== USP5, Ubiquitin carboxyl-terminal hydrolase in Gallus gallus [A0A8V0ZUX9] ==

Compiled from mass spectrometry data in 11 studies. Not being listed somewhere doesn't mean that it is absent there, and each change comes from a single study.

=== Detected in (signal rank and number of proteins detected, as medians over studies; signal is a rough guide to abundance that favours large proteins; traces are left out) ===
DT40 cells [no. 240 of 5100 (2 studies, 220 to 260)]
midbrain [no. 280 of 5800 (1 study)]
liver [no. 300 of 3300 (2 studies, 250 to 350)]
bursa of Fabricius (Gallus gallus with Reticuloendotheliosis virus) [no. 440 of 5600 (1 study)]
embryonic fibroblasts [no. 290 of 2300 (1 study)]
brain [no. 520 of 6300 (1 study)]
chondrogenic micromass culture [no. 510 of 5900 (1 study)]
skeletal muscle [no. 270 of 1000 (1 study)]
breast muscle [no. 780 of 1300 (1 study)]

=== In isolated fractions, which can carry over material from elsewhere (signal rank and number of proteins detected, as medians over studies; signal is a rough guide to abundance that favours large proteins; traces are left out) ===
DT40 cells, chromatin [no. 340 of 4200 (1 study)]

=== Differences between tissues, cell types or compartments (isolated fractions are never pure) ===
migrasomes (collagen) vs cell body [Gallus gallus embryo cells]: 1.5x lower (n=3)
migrasomes (trypsin) vs cell body [Gallus gallus embryo cells]: 1.6x lower (n=2)